## VIT_14s0068g01030 – Cytochrome b-c1 complex subunit Rieske, mitochondrial in Vitis vinifera

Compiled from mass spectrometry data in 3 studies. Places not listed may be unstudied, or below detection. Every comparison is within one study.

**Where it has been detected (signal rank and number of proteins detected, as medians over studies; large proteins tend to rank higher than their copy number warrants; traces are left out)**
leaf petiole (Vitis vinifera with Grapevine red blotch virus): rank 780 of 4000 (1 study)
leaf petiole: rank 810 of 3900 (1 study)
berry skin (Vitis vinifera with Vitis labrusca): rank 450 of 820 (1 study)
berry skin (Vitis vinifera with Vitis berlandieri with Vitis riparia): rank 510 of 1000 (1 study)
berry skin: rank 540 of 1000 (1 study)
leaf: rank 1300 of 2900 (1 study)
young leaf (Vitis vinifera with Grapevine red blotch virus): rank 1200 of 2400 (1 study)
leaf (Vitis vinifera with Grapevine red blotch virus): rank 1400 of 3000 (1 study)
young leaf: rank 1300 of 2400 (1 study)

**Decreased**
post-veraison vs pre-veraison, in berry mesocarp of Niagara Rosada grapevine: 2.1× (n=3)
post-veraison vs veraison, in berry mesocarp of Niagara Rosada grapevine: 1.7× (n=3)